# Drosophila melanogaster loopin-1 – Cytosol aminopeptidase

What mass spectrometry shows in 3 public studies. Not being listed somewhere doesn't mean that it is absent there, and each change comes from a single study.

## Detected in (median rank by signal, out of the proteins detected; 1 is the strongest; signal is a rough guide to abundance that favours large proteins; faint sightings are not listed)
- testis [#23 of 5700 (1 study)]
- female reproductive tract [#830 of 1700 (1 study)]
- head [#1700 of 5300 (1 study)]